# 10-deacetylbaccatin III-10-O-acetyl transferase-like (Os01g0615200), Oryza sativa [Q9FTH0]

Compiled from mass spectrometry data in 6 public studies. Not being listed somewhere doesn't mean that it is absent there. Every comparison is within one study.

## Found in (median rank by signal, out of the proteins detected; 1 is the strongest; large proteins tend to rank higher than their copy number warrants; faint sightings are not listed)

- leaf — rank 360 of 7500 (3 studies, 340 to 2600)
- shoot (Oryza sativa with Rhizoctonia solani) — rank 710 of 4300 (1 study)
- shoot — rank 760 of 4300 (1 study)
- seed — rank 940 of 6000 (1 study)
- seedling — rank 1000 of 4200 (1 study)
- cultured cells — rank 860 of 1900 (1 study)

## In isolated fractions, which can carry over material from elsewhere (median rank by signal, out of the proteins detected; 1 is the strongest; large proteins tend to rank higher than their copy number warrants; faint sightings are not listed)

- shoot, extracellular vesicles — rank 1100 of 3900 (1 study)

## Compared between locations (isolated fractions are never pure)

- Oryza sativa | seed vs leaf | 2.4× lower (n=3)